# SNTB1 Syntrophin beta 1 in Macaca fascicularis [A0A2K5UVS3]

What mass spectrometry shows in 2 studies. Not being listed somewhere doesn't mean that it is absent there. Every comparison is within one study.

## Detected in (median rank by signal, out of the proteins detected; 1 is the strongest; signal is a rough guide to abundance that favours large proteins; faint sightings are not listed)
  spinal cord — rank 1200 of 5200 (1 study)
  liver — rank 1600 of 4300 (1 study)
  cerebral cortex — rank 2300 of 5300 (1 study)